METTL3, Methyltransferase like 3, Chlorocebus sabaeus

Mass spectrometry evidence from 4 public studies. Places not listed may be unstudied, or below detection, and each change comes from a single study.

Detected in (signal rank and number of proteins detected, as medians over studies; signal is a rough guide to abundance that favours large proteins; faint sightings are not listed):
Vero E6 cells — rank 2000 of 5100 (2 studies, 1900 to 2000)
Vero E6 cells (Chlorocebus sabaeus with Severe acute respiratory syndrome coronavirus 2) — rank 1900 of 4400 (3 studies, 1500 to 3000)
COS-7 cells — rank 4700 of 7900 (1 study)